## TMEM70 (Transmembrane protein 70, mitochondrial) in Gallus gallus

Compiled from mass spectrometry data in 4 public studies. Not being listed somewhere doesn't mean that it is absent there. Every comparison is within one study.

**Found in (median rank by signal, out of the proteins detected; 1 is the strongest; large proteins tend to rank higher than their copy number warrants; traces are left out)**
midbrain | #1100 of 5800 (1 study)
chondrogenic micromass culture | #2100 of 5900 (1 study)
DT40 cells | #3100 of 6100 (1 study)

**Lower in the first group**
day 15 vs day 1 of chondrogenic culture, in chondrogenic micromass cultures from chicken embryonic limb bud chondroprogenitor cells: 2.3x (n=3)

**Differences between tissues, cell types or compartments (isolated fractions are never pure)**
migrasomes (trypsin) vs cell body, in Gallus gallus embryo cells: 2.6x higher (n=2)